**Early serum anionic metabolites in patients who went on to moderate COVID-19 pneumonia**

Serum was taken within five days of symptom onset from COVID-19 patients who later developed pneumonia but did not need intensive care or ventilation. It was compared with serum from RT-PCR-negative patients. The study asked whether amino acid breakdown and nucleotide synthesis in the early phase foreshadow later lung disease. Metabolites were measured by ion chromatography with high-resolution mass spectrometry.

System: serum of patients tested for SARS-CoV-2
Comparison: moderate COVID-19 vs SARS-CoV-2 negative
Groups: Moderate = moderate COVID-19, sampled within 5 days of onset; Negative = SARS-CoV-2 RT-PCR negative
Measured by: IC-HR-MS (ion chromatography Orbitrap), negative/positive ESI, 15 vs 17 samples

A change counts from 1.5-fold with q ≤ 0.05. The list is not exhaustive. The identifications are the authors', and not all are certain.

Of 186 compounds compared, 13 were higher and 12 lower in “Moderate” than in “Negative”.

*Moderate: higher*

| Compound | Fold | Consistent replicates | q |
| --- | --- | --- | --- |
| Lanthionine | 12-fold | 15/15 | 3e-08 |
| Phosphoethanolamine | 5.2-fold | 13/14 | 0.002 |
| Glucose 6-phosphate | 4.7-fold | 12/13 | 0.008 |
| Ala-Ala | 4.4-fold | 15/15 | 0.0005 |
| Fructose 6-phosphate | 3.3-fold | 14/15 | 0.001 |
| Dihydroorotic acid | 2.8-fold | 12/14 | 0.02 |
| 4-Hydroxyphenylpyruvic acid | 2.7-fold | 13/14 | 0.006 |
| 2-Oxobutyric acid | 2.3-fold | 14/15 | 0.02 |
| 3-Hydroxyphenylacetic acid | 1.7-fold | 15/15 | 0.002 |
| Phosphate | 1.7-fold | 14/15 | 0.002 |
| 3-Methyl-2-oxovaleric acid | 1.6-fold | 14/15 | 0.002 |
| 3-Hydroxyisovaleric acid | 1.5-fold | 13/15 | 0.004 |
| 4-Hydroxyphenylacetic acid | 1.5-fold | 14/14 | 0.003 |

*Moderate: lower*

| Compound | Fold | Consistent replicates | q |
| --- | --- | --- | --- |
| Deoxyuridine | 8.2-fold | 11/11 | 0.008 |
| Homocystine | 5.2-fold | 9/11 | 0.001 |
| Pyridoxal 5'-phosphate | 3-fold | 10/11 | 0.03 |
| gamma-Glutamylarginine | 2.2-fold | 15/15 | 0.001 |
| gamma-Glutamylglutamic acid | 1.9-fold | 14/15 | 0.002 |
| N-Acetylmannosamine | 1.9-fold | 13/14 | 0.02 |
| gamma-Glutamylthreonine | 1.8-fold | 15/15 | 0.0005 |
| gamma-Glutamylcitrulline | 1.8-fold | 14/15 | 0.002 |
| 4-Hydroxyproline | 1.8-fold | 14/15 | 0.04 |
| Allantoin | 1.7-fold | 14/15 | 0.009 |
| Glucosamine 1-phosphate | 1.6-fold | 15/15 | 0.001 |
| Pyroglutamic acid | 1.6-fold | 14/15 | 0.002 |

Dihydroorotic acid, an intermediate of de novo pyrimidine synthesis, is higher, as are 2-oxobutyric acid and branched-chain keto and hydroxy acids. Lanthionine is raised 12.5-fold and deoxyuridine is lowered 8.2-fold. Pyridoxal 5'-phosphate and homocystine are also lower; vitamin B6 is a cofactor for the transamination and transsulfuration reactions behind many of these amino acid catabolites.